== Tb927.10.190 (40S ribosomal protein S6, putative) in Trypanosoma brucei ==

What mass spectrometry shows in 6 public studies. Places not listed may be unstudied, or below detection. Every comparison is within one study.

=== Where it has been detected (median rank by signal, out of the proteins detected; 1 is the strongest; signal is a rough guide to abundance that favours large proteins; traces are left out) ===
cultured cells: #230 of 3700 (4 studies, 62 to 950)
bloodstream form: #300 of 3900 (1 study)

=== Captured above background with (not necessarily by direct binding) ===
CMGC kinase-TurboID vs parental cells without TurboID, in streptavidin pull-downs from procyclic Trypanosoma brucei cells: quantified only in CMGC kinase bait (n=3)